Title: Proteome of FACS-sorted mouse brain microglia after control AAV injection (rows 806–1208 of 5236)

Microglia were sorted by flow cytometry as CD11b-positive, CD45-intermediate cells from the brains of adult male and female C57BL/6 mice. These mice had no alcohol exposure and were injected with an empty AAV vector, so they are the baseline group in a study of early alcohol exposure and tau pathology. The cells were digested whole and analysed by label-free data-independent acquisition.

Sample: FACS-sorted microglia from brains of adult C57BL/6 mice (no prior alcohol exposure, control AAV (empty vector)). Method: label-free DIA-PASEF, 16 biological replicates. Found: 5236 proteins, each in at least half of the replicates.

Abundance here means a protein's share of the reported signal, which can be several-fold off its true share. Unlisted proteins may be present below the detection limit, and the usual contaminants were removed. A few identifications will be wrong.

Pafah1b3 Platelet-activating factor acetylhydrolase IB subunit alpha1  0.022%
Glyr1 Cytokine-like nuclear factor N-PAC  0.022%
Tcerg1 Transcription elongation regulator 1  0.022%
Ddt D-dopachrome decarboxylase  0.022%
Atp1b2 Sodium/potassium-transporting ATPase subunit beta-2  0.022%
Actn4 Alpha-actinin-4  0.022%
Gsto1 Glutathione S-transferase omega-1  0.022%
Lyz1 Lysozyme C-1  0.022%
Hyou1 Hypoxia up-regulated protein 1  0.022%
Dnm2 Dynamin-2  0.022%
Fermt3 Fermitin family homolog 3  0.022%
Rbm39 RNA-binding protein 39  0.022%
Emc8 ER membrane protein complex subunit 8  0.022%
Itgav Integrin alpha-V  0.022%
Sf1 Splicing factor 1  0.022%
Serbp1 SERPINE1 mRNA-binding protein 1  0.022%
Psmb2 Proteasome subunit beta type-2  0.022%
Spcs2 Signal peptidase complex subunit 2  0.022%
Abracl Costars family protein ABRACL  0.022%
Rps26 Small ribosomal subunit protein eS26  0.022%
Napa Alpha-soluble NSF attachment protein  0.022%
Nmral1 NmrA-like family domain-containing protein 1  0.022%
Rpn2 Dolichyl-diphosphooligosaccharide--protein glycosyltransferase subunit 2  0.022%
Gpsm3 G-protein-signaling modulator 3  0.022%
Rpl13 Large ribosomal subunit protein eL13  0.022%
Nans N-acetylneuraminate-9-phosphate synthase  0.022%
Caprin1 Caprin-1  0.022%
Pgm2 Phosphopentomutase  0.022%
Gng2 Guanine nucleotide-binding protein G(I)/G(S)/G(O) subunit gamma-2  0.022%
Ndufv1 NADH dehydrogenase [ubiquinone] flavoprotein 1, mitochondrial  0.022%
Blvra Biliverdin reductase A  0.022%
Chmp1b1 Charged multivesicular body protein 1B1  0.022%
Ly86 Lymphocyte antigen 86  0.021%, seen in 15 of 16
Tsn Translin  0.021%
Ndufv2 NADH dehydrogenase [ubiquinone] flavoprotein 2, mitochondrial  0.021%
Mesd LRP chaperone MESD  0.021%
Nup153 Nuclear pore complex protein Nup153  0.021%
Aprt Adenine phosphoribosyltransferase  0.021%
Erlin2 Erlin-2  0.021%
Ppm1g Protein phosphatase 1G  0.021%
Ubl5 Ubiquitin-like protein 5  0.021%
Gpx1 Glutathione peroxidase 1  0.021%
Arhgap17 Rho GTPase-activating protein 17  0.021%
Ndufa5 NADH dehydrogenase [ubiquinone] 1 alpha subcomplex subunit 5  0.021%
Ugt1a7 UDP-glucuronosyltransferase 1A7  0.021%
Sart3 Spliceosome associated factor 3, U4/U6 recycling protein  0.021%
Stmn1 Stathmin  0.021%
Lsm2 U6 snRNA-associated Sm-like protein LSm2  0.021%
Erp44 Endoplasmic reticulum resident protein 44  0.021%
Cops4 COP9 signalosome complex subunit 4  0.021%
Sf3a2 Splicing factor 3A subunit 2  0.021%
Lta4h Leukotriene A-4 hydrolase  0.021%
Psmc1 26S proteasome regulatory subunit 4  0.021%
Vapb Vesicle-associated membrane protein-associated protein B  0.021%
Ddb1 DNA damage-binding protein 1  0.021%
Abhd14b Putative protein-lysine deacylase ABHD14B  0.021%
Mapk14 Mitogen-activated protein kinase 14  0.021%
Ppp1cc Serine/threonine-protein phosphatase PP1-gamma catalytic subunit  0.021%
Lgals9 Galectin-9  0.021%
Ctsl Procathepsin L  0.021%
Nudcd3 NudC domain-containing protein 3  0.021%
Sirt2 NAD-dependent protein deacetylase sirtuin-2  0.021%
Banf1 Barrier-to-autointegration factor  0.021%
Akt1 RAC-alpha serine/threonine-protein kinase  0.021%
Ndufs4 NADH dehydrogenase [ubiquinone] iron-sulfur protein 4, mitochondrial  0.021%
Drap1 Dr1-associated corepressor  0.021%
Lrch1 Leucine-rich repeat and calponin homology domain-containing protein 1  0.021%
G3bp2 Ras GTPase-activating protein-binding protein 2  0.021%
Sae1 SUMO-activating enzyme subunit 1  0.02%
Cct5 T-complex protein 1 subunit epsilon  0.02%
Arl3 ADP-ribosylation factor-like protein 3  0.02%
Aldh4a1 Delta-1-pyrroline-5-carboxylate dehydrogenase, mitochondrial  0.02%
Srsf11 Serine and arginine-rich splicing factor 11  0.02%
Ppid Peptidyl-prolyl cis-trans isomerase D  0.02%
Rab5a Ras-related protein Rab-5A  0.02%
Crkl Crk-like protein  0.02%
Gnas Guanine nucleotide-binding protein G(s) subunit alpha isoforms XLas  0.02%
Rpl27 Large ribosomal subunit protein eL27  0.02%
Ndufs2 NADH dehydrogenase [ubiquinone] iron-sulfur protein 2, mitochondrial  0.02%
Ptgr2 Prostaglandin reductase 2  0.02%
Pfdn2 Prefoldin subunit 2  0.02%
Atp5mg ATP synthase F(0) complex subunit g, mitochondrial  0.02%
Khdrbs3 KH domain-containing, RNA-binding, signal transduction-associated protein 3  0.02%
Hmgn2 Non-histone chromosomal protein HMG-17  0.02%
Pdhb Pyruvate dehydrogenase E1 component subunit beta, mitochondrial  0.02%
Vasp Vasodilator-stimulated phosphoprotein  0.02%
Pmm2 Phosphomannomutase 2  0.02%
Atp1a1 Sodium/potassium-transporting ATPase subunit alpha-1  0.02%
Uqcr10 Cytochrome b-c1 complex subunit 9  0.02%
Ddx23 Probable ATP-dependent RNA helicase DDX23  0.02%
Tnfaip8l2 Tumor necrosis factor alpha-induced protein 8-like protein 2  0.02%, seen in 15 of 16
Hars1 Histidine--tRNA ligase, cytoplasmic  0.02%
Rpl15 Large ribosomal subunit protein eL15  0.02%
Dhx15 ATP-dependent RNA helicase DHX15  0.02%
Fkbp3 Peptidyl-prolyl cis-trans isomerase FKBP3  0.02%
Actr1a Alpha-centractin  0.02%
Rangap1 Ran GTPase-activating protein 1  0.02%
Rps15 Small ribosomal subunit protein uS19  0.02%
Get3 ATPase GET3  0.02%
Psmd2 26S proteasome non-ATPase regulatory subunit 2  0.02%
Specc1 Cytospin-B  0.02%
Plp1 Myelin proteolipid protein  0.02%
Slc35a4  0.02%
Mta2 Metastasis-associated protein MTA2  0.019%
Hbb-bs Beta-globin  0.019%, seen in 15 of 16
Ddx46 Probable ATP-dependent RNA helicase DDX46  0.019%
Spcs3 Signal peptidase complex subunit 3  0.019%
Brd4 Bromodomain-containing protein 4  0.019%
Ftl1 Ferritin light chain 1  0.019%
Sqor Sulfide:quinone oxidoreductase, mitochondrial  0.019%
Usp9x Ubiquitin carboxyl-terminal hydrolase 9X  0.019%
Tmed7 Transmembrane emp24 domain-containing protein 7  0.019%
As3mt Arsenite methyltransferase  0.019%
Pdap1 28 kDa heat- and acid-stable phosphoprotein  0.019%
Tubb3 Tubulin beta-3 chain  0.019%
Ptpn1 Tyrosine-protein phosphatase non-receptor type 1  0.019%
Arid1a AT-rich interactive domain-containing protein 1A  0.019%
Cltb Clathrin light chain B  0.019%
Suclg2 Succinate--CoA ligase [GDP-forming] subunit beta, mitochondrial  0.019%
Sars1 Serine--tRNA ligase, cytoplasmic  0.019%
Cyb5b Cytochrome b5 type B  0.019%
S100a6 Protein S100-A6  0.019%
Arhgef7 Rho guanine nucleotide exchange factor 7  0.019%
Uggt1 UDP-glucose:glycoprotein glucosyltransferase 1  0.019%
Purb Transcriptional regulator protein Pur-beta  0.019%
Prkcb Protein kinase C beta type  0.019%
Cdc37 Hsp90 co-chaperone Cdc37  0.019%
Anxa4 Annexin A4  0.019%
Rp2 Protein XRP2  0.019%
Acadsb Short/branched chain specific acyl-CoA dehydrogenase, mitochondrial  0.019%
Srgap2 SLIT-ROBO Rho GTPase-activating protein 2  0.019%
Rpl8 Large ribosomal subunit protein uL2  0.019%
Rbm15 RNA-binding protein 15  0.019%
Edf1 Endothelial differentiation-related factor 1  0.019%
Slc25a18 Mitochondrial glutamate carrier 2  0.019%
Prpf6 Pre-mRNA-processing factor 6  0.019%
Abat 4-aminobutyrate aminotransferase, mitochondrial  0.019%
Acsf2 Medium-chain acyl-CoA ligase ACSF2, mitochondrial  0.019%
Sucla2 Succinate--CoA ligase [ADP-forming] subunit beta, mitochondrial  0.019%
Nsf Vesicle-fusing ATPase  0.019%
Ak3 GTP:AMP phosphotransferase AK3, mitochondrial  0.019%
Acadvl Very long-chain specific acyl-CoA dehydrogenase, mitochondrial  0.019%
Prkar1a cAMP-dependent protein kinase type I-alpha regulatory subunit  0.019%
Hpgds Hematopoietic prostaglandin D synthase  0.019%
Tecr Very-long-chain enoyl-CoA reductase  0.018%
Rab27a Ras-related protein Rab-27A  0.018%
Irf2bp2 Interferon regulatory factor 2-binding protein 2  0.018%
Hint2 Adenosine 5'-monophosphoramidase HINT2  0.018%
Nup214 Nuclear pore complex protein Nup214  0.018%
Hsd17b11 Estradiol 17-beta-dehydrogenase 11  0.018%
Lsm4 U6 snRNA-associated Sm-like protein LSm4  0.018%
Psmb8 Proteasome subunit beta type-8  0.018%
Arcn1 Coatomer subunit delta  0.018%
Map1s Microtubule-associated protein 1S  0.018%
Lbr Delta(14)-sterol reductase LBR  0.018%
Chd4 Chromodomain-helicase-DNA-binding protein 4  0.018%
Usp14 Ubiquitin carboxyl-terminal hydrolase 14  0.018%
Sec13 Protein SEC13 homolog  0.018%
Arl8b ADP-ribosylation factor-like protein 8B  0.018%
C1qbp Complement component 1 Q subcomponent-binding protein, mitochondrial  0.018%
Thoc3 THO complex subunit 3  0.018%
Ppa1 Inorganic pyrophosphatase  0.018%
Eif6 Eukaryotic translation initiation factor 6  0.018%
Nhp2 H/ACA ribonucleoprotein complex subunit 2  0.018%
Ap2a2 AP-2 complex subunit alpha-2  0.018%
Cpne3 Copine-3  0.018%
Cx3cl1 Fractalkine  0.018%
Glrx3 Glutaredoxin-3  0.018%
Rpl17 Large ribosomal subunit protein uL22  0.018%
Rida 2-iminobutanoate/2-iminopropanoate deaminase  0.018%
Idh3g Isocitrate dehydrogenase [NAD] subunit gamma 1, mitochondrial  0.018%
Twf1 Twinfilin-1  0.018%
Dnaja1 DnaJ homolog subfamily A member 1  0.018%
Bcap31 B-cell receptor-associated protein 31  0.018%
Tbca Tubulin-specific chaperone A  0.018%
Vsir V-type immunoglobulin domain-containing suppressor of T-cell activation  0.018%
Mcts1 Malignant T-cell-amplified sequence 1  0.018%
Taf15 TAF15 RNA polymerase II, TATA box binding protein (TBP)-associated factor  0.018%
Slc6a11 Sodium- and chloride-dependent GABA transporter 3  0.018%
Otub1 Ubiquitin thioesterase OTUB1  0.018%
Fxr1 RNA-binding protein FXR1  0.018%
Enoph1 Enolase-phosphatase E1  0.018%
Cenpv Centromere protein V  0.018%
Copa Coatomer subunit alpha  0.018%
Naaa N-acylethanolamine-hydrolyzing acid amidase  0.018%
Arf6 ADP-ribosylation factor 6  0.018%
Glrx Glutaredoxin-1  0.018%
Clint1 Clathrin interactor 1  0.018%
Cbln1 Cerebellin-1  0.018%
Ivd Isovaleryl-CoA dehydrogenase, mitochondrial  0.018%
Ykt6 Synaptobrevin homolog YKT6  0.018%
Wnk1 Serine/threonine-protein kinase WNK1  0.018%
Cbr3 Carbonyl reductase [NADPH] 3  0.018%
Sdf4 45 kDa calcium-binding protein  0.018%
Opa1 Dynamin-like GTPase OPA1, mitochondrial  0.018%
Dus3l tRNA-dihydrouridine(47) synthase [NAD(P)(+)]-like  0.018%
Brk1 Protein BRICK1  0.018%
Pcmt1 Protein-L-isoaspartate(D-aspartate) O-methyltransferase  0.018%
Psat1 Phosphoserine aminotransferase  0.018%
Fip1l1 Pre-mRNA 3'-end-processing factor FIP1  0.018%
Safb2 Scaffold attachment factor B2  0.018%
Rpl13a Large ribosomal subunit protein uL13  0.018%
Smarcd2 SWI/SNF-related matrix-associated actin-dependent regulator of chromatin subfamily D member 2  0.018%
Abi1 Abl interactor 1  0.017%
Gnpda1 Glucosamine-6-phosphate deaminase 1  0.017%
Psmc4 26S proteasome regulatory subunit 6B  0.017%
Uchl3 Ubiquitin carboxyl-terminal hydrolase isozyme L3  0.017%
Ppp2cb Serine/threonine-protein phosphatase 2A catalytic subunit beta isoform  0.017%
Map1lc3b Microtubule-associated protein 1 light chain 3 beta  0.017%
Rab10 Ras-related protein Rab-10  0.017%
Thoc1 THO complex subunit 1  0.017%
Rnmt mRNA cap guanine-N(7) methyltransferase  0.017%
Tjp1 Tight junction protein 1  0.017%
Rps6ka5 Ribosomal protein S6 kinase alpha-5  0.017%
Rad23a UV excision repair protein RAD23 homolog A  0.017%
Sun2 SUN domain-containing protein 2  0.017%
Psmd1 26S proteasome non-ATPase regulatory subunit 1  0.017%
Smndc1 Survival of motor neuron-related-splicing factor 30  0.017%
Cryz Quinone oxidoreductase  0.017%
Cuta Protein CutA  0.017%
Sdf2l1 Stromal cell-derived factor 2-like protein 1  0.017%
Kif5b Kinesin-1 heavy chain  0.017%
Uso1 General vesicular transport factor p115  0.017%
Nop58 Nucleolar protein 58  0.017%
Znf326 DBIRD complex subunit ZNF326  0.017%
Lypla2 Acyl-protein thioesterase 2  0.017%
Cd34 Hematopoietic progenitor cell antigen CD34  0.017%
Pon2 Serum paraoxonase/arylesterase 2  0.017%
Epb41l3 Band 4.1-like protein 3  0.017%
Il16 Pro-interleukin-16  0.017%
Copg1 Coatomer subunit gamma-1  0.017%
Arhgef1 Rho guanine nucleotide exchange factor 1  0.017%
Vrk1 Serine/threonine-protein kinase VRK1  0.017%
Eif2s3x Eukaryotic translation initiation factor 2 subunit 3, X-linked  0.017%
Sin3a Paired amphipathic helix protein Sin3a  0.017%
Cse1l Exportin-2  0.017%
Ubqln1 Ubiquilin-1  0.017%
Psmd4 26S proteasome non-ATPase regulatory subunit 4  0.017%
Ssbp1 Single-stranded DNA-binding protein, mitochondrial  0.017%
Denr Density-regulated protein  0.017%
Prpsap2 Phosphoribosyl pyrophosphate synthase-associated protein 2  0.017%
Septin7 Septin-7  0.017%
Timm13 Mitochondrial import inner membrane translocase subunit Tim13  0.017%
Comtd1 Catechol O-methyltransferase domain-containing protein 1  0.017%
Nap1l4 Nucleosome assembly protein 1-like 4  0.017%
Vat1 Synaptic vesicle membrane protein VAT-1 homolog  0.017%
Ctsh Pro-cathepsin H  0.017%
Dnaja2 DnaJ homolog subfamily A member 2  0.017%
Acox3 Peroxisomal acyl-coenzyme A oxidase 3  0.017%
Ppp1r12a Protein phosphatase 1 regulatory subunit 12A  0.017%
Bzw1 eIF5-mimic protein 2  0.017%
Syp Synaptophysin  0.017%
Cdc5l Cell division cycle 5-like protein  0.017%
Rragc Ras-related GTP-binding protein C  0.017%
Ech1 Delta(3,5)-Delta(2,4)-dienoyl-CoA isomerase, mitochondrial  0.017%
Chmp1a Charged multivesicular body protein 1a  0.017%
H2-D1 H-2 class I histocompatibility antigen, D-B alpha chain  0.017%
Nomo1 BOS complex subunit NOMO1  0.017%
Rps5 Small ribosomal subunit protein uS7  0.017%
Pcca Propionyl-CoA carboxylase alpha chain, mitochondrial  0.017%
Nup62 Nuclear pore glycoprotein p62  0.017%
Rap1a Ras-related protein Rap-1A  0.017%, seen in 15 of 16
Skp1 S-phase kinase-associated protein 1  0.017%
Idh3b Isocitrate dehydrogenase [NAD] subunit, mitochondrial  0.017%
Hdlbp Vigilin  0.016%
Npc2 NPC intracellular cholesterol transporter 2  0.016%, seen in 14 of 16
Oat Ornithine aminotransferase, mitochondrial  0.016%
Psmc3 26S proteasome regulatory subunit 6A  0.016%
Ckap4 Cytoskeleton-associated protein 4  0.016%
Rpl3 Large ribosomal subunit protein uL3  0.016%
Ddah2 Putative hydrolase DDAH2  0.016%
Rtn4 Reticulon-4  0.016%
Rab31 Ras-related protein Rab-31  0.016%
Ndufa7 NADH dehydrogenase [ubiquinone] 1 alpha subcomplex subunit 7  0.016%
Anxa2 Annexin A2  0.016%
Trir Telomerase RNA component interacting RNase  0.016%
Psmd11 26S proteasome non-ATPase regulatory subunit 11  0.016%
Cyth4 Cytohesin-4  0.016%, seen in 15 of 16
Gng5 Guanine nucleotide-binding protein G(I)/G(S)/G(O) subunit gamma-5  0.016%
Ubxn1 UBX domain-containing protein 1  0.016%
Yy1 Transcriptional repressor protein YY1  0.016%
Arl8a ADP-ribosylation factor-like protein 8A  0.016%
Stxbp1 Syntaxin-binding protein 1  0.016%
Pgrmc2 Membrane-associated progesterone receptor component 2  0.016%
Ilf2 Interleukin enhancer-binding factor 2  0.016%
Sec11a Signal peptidase complex catalytic subunit SEC11A  0.016%
Nnt NAD(P) transhydrogenase, mitochondrial  0.016%
Snrnp200 U5 small nuclear ribonucleoprotein 200 kDa helicase  0.016%
Cfdp1 Craniofacial development protein 1  0.016%
Gatm Glycine amidinotransferase, mitochondrial  0.016%
Eftud2 116 kDa U5 small nuclear ribonucleoprotein component  0.016%
Rab3il1 Guanine nucleotide exchange factor for Rab-3A  0.016%
Pfdn5 Prefoldin subunit 5  0.016%
Ssrp1 FACT complex subunit SSRP1  0.016%
Rpl18 Large ribosomal subunit protein eL18  0.016%
Vamp3 Vesicle-associated membrane protein 3  0.016%
Nptn Neuroplastin  0.016%
Wdr5 WD repeat-containing protein 5  0.016%
Pnn Pinin  0.016%
Rdx Radixin  0.016%
Numb Protein numb homolog  0.016%
Ptprc Receptor-type tyrosine-protein phosphatase C  0.016%, seen in 15 of 16
Git2 ARF GTPase-activating protein GIT2  0.016%
Spi1 Transcription factor PU.1  0.016%, seen in 15 of 16
Pygb Glycogen phosphorylase, brain form  0.016%
Ranbp3 Ran-binding protein 3  0.016%
Sephs1 Selenide, water dikinase 1  0.016%
Supt5h Transcription elongation factor SPT5  0.016%
Pdcd6ip Programmed cell death 6-interacting protein  0.016%
Phpt1 14 kDa phosphohistidine phosphatase  0.016%
Lcp2 Lymphocyte cytosolic protein 2  0.016%
Dhrs1 Dehydrogenase/reductase SDR family member 1  0.016%
Eif3j1/Eif3j2 Eukaryotic translation initiation factor 3 subunit J-A  0.016%
Ndufab1 Acyl carrier protein, mitochondrial  0.016%
Ddx42 ATP-dependent RNA helicase DDX42  0.016%
Csnk2b Casein kinase II subunit beta  0.016%
Dr1 Protein Dr1  0.016%
Psmd9 26S proteasome non-ATPase regulatory subunit 9  0.016%
Gpx4 Phospholipid hydroperoxide glutathione peroxidase GPX4  0.016%
Adss1 Adenylosuccinate synthetase isozyme 1  0.016%
Snx1 Sorting nexin-1  0.016%
Sirpa Tyrosine-protein phosphatase non-receptor type substrate 1  0.016%
Ncoa5 Nuclear receptor coactivator 5  0.016%
Dnm3 Dynamin-3  0.016%
Mef2a Myocyte-specific enhancer factor 2A  0.015%
Sh3kbp1 SH3 domain-containing kinase-binding protein 1  0.015%
Polr2l DNA-directed RNA polymerases I, II, and III subunit RPABC5  0.015%
Sec22b Vesicle-trafficking protein SEC22b  0.015%
Ppp1cb Serine/threonine-protein phosphatase PP1-beta catalytic subunit  0.015%
Srsf10 Serine/arginine-rich splicing factor 10  0.015%
Arhgap25 Rho GTPase-activating protein 25  0.015%
Ppa2 Inorganic pyrophosphatase 2, mitochondrial  0.015%
Ppig Peptidyl-prolyl cis-trans isomerase G  0.015%
Cct6a T-complex protein 1 subunit zeta  0.015%
Eif1 Eukaryotic translation initiation factor 1  0.015%
Nudc Nuclear migration protein nudC  0.015%
Ccar2 Cell cycle and apoptosis regulator protein 2  0.015%
Cux1 Homeobox protein cut-like 1  0.015%
Fkbp4 Peptidyl-prolyl cis-trans isomerase FKBP4  0.015%
Arhgap45 Rho GTPase-activating protein 45  0.015%
Arf3/Arf1 ADP-ribosylation factor 3  0.015%
Bphl Serine hydrolase BPHL  0.015%
Sart1 U4/U6.U5 tri-snRNP-associated protein 1  0.015%
Ndufs8 NADH dehydrogenase [ubiquinone] iron-sulfur protein 8, mitochondrial  0.015%
Nfia Nuclear factor 1 A-type  0.015%
Slc1a2 Excitatory amino acid transporter 2  0.015%
Ube2g2 Ubiquitin-conjugating enzyme E2 G2  0.015%
Rpl7 Large ribosomal subunit protein uL30  0.015%
Tfe3 Transcription factor E3  0.015%
Evl Ena/VASP-like protein  0.015%
Fam76b Protein FAM76B  0.015%
Ap1b1 AP-1 complex subunit beta-1  0.015%
Chmp4b Charged multivesicular body protein 4b  0.015%
Champ1 Chromosome alignment-maintaining phosphoprotein 1  0.015%
Rpl28 Large ribosomal subunit protein eL28  0.015%
Commd2 COMM domain-containing protein 2  0.015%
Chchd3 MICOS complex subunit Mic19  0.015%
Ppp3r1 Calcineurin subunit B type 1  0.015%
Copb1 Coatomer subunit beta  0.015%
Selplg P-selectin glycoprotein ligand 1  0.015%, seen in 15 of 16
Ccdc90b Coiled-coil domain-containing protein 90B, mitochondrial  0.015%
Wbp2 WW domain-binding protein 2  0.015%
Kpna4 Importin subunit alpha-3  0.015%
Nmt1 Glycylpeptide N-tetradecanoyltransferase 1  0.015%
Ndufc2 NADH dehydrogenase [ubiquinone] 1 subunit C2  0.015%
Ctnnbl1 Beta-catenin-like protein 1  0.015%
Dynlrb1 Dynein light chain roadblock-type 1  0.015%
Cherp Calcium homeostasis endoplasmic reticulum protein  0.015%
Pdxk Pyridoxal kinase  0.015%
Tnpo1 Transportin-1  0.015%
Padi2 Protein-arginine deiminase type-2  0.014%
Eif3f Eukaryotic translation initiation factor 3 subunit F  0.014%
Atxn2l Ataxin-2-like protein  0.014%
Fth1 Ferritin heavy chain  0.014%
Cryba4 Beta-crystallin A4  0.014%, seen in 15 of 16
Rps27 Small ribosomal subunit protein eS27  0.014%
Diablo Diablo IAP-binding mitochondrial protein  0.014%
G3bp1 Ras GTPase-activating protein-binding protein 1  0.014%
Vezf1 Vascular endothelial zinc finger 1  0.014%
Dync1h1 Cytoplasmic dynein 1 heavy chain 1  0.014%
Commd7 COMM domain-containing protein 7  0.014%
Hnmt Histamine N-methyltransferase  0.014%
Inpp5d Phosphatidylinositol 3,4,5-trisphosphate 5-phosphatase 1  0.014%
Prpf8 Pre-mRNA-processing-splicing factor 8  0.014%
Gnao1 Guanine nucleotide-binding protein G(o) subunit alpha  0.014%
Mogs Mannosyl-oligosaccharide glucosidase  0.014%
Etfdh Electron transfer flavoprotein-ubiquinone oxidoreductase, mitochondrial  0.014%
Csk Tyrosine-protein kinase CSK  0.014%
Ccdc124 Coiled-coil domain-containing protein 124  0.014%
Trex1 Three-prime repair exonuclease 1  0.014%, seen in 15 of 16
Ddx3y ATP-dependent RNA helicase DDX3Y  0.014%
Rpl14 Large ribosomal subunit protein eL14  0.014%
Mycbp c-Myc-binding protein  0.014%
Ola1 Obg-like ATPase 1  0.014%
Cggbp1 CGG triplet repeat-binding protein 1  0.014%
Ugp2 UTP--glucose-1-phosphate uridylyltransferase  0.014%
Eci2 Enoyl-CoA delta isomerase 2  0.014%
Mob1b/Mob1a MOB kinase activator 1B  0.014%
Emd Emerin  0.014%
Ndufb6 NADH dehydrogenase [ubiquinone] 1 beta subcomplex subunit 6  0.014%
Ap2m1 AP-2 complex subunit mu  0.014%
Tapbp Tapasin  0.014%
Srsf4 Serine/arginine-rich splicing factor 4  0.014%